Sus scrofa XP_020946854.1 carnitine O-palmitoyltransferase 1, muscle isoform isoform X1

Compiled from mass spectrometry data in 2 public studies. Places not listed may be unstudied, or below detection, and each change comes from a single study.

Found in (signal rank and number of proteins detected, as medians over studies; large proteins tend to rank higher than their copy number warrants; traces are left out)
heart	rank 200 of 1300 (2 studies, 170 to 230)
skeletal muscle (upper arm)	rank 220 of 1600 (1 study)
skeletal muscle (thigh)	rank 250 of 1700 (1 study)
skeletal muscle	rank 600 of 1800 (2 studies, 300 to 900)
biceps femoris muscle	rank 540 of 910 (1 study)

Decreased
skeletal muscle of domestic pigs; DMD exon 52 deletion vs wild type, younger than 1 week: 3.5× (n=4)